== APOOL – MICOS complex subunit, Equus caballus [F6Y0U3] ==

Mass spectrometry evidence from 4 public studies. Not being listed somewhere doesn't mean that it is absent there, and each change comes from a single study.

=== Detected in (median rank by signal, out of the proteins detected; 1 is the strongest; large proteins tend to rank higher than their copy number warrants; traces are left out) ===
  right ventricle — #370 of 4600 (1 study)
  right atrium — #1000 of 3900 (2 studies, 440 to 1600)
  left atrium — #1100 of 3800 (2 studies, 380 to 1700)
  left ventricle — #1000 of 3600 (2 studies, 340 to 1700)
  superficial digital flexor tendon — #2400 of 4600 (1 study)
  myofibroblasts — #2100 of 3200 (1 study)
  deep digital flexor tendon — #2400 of 3900 (1 study)
  common digital extensor tendon — #2400 of 3800 (1 study)